== At4g04614 (At4g04614), Arabidopsis thaliana [AT4G04614] ==

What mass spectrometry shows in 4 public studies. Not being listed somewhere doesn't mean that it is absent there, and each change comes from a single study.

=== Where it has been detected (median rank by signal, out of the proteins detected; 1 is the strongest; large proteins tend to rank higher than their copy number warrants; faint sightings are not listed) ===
whole plant — rank 4400 of 10000 (1 study)
seedling — rank 3400 of 6300 (2 studies, 2200 to 4600)

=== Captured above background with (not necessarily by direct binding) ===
GBPL3-TurboID-3HA pull-down vs wild-type control pull-down — streptavidin pull-downs from biotin-treated 7-day-old Arabidopsis thaliana seedlings — quantified only in GBPL3 bait (n=2)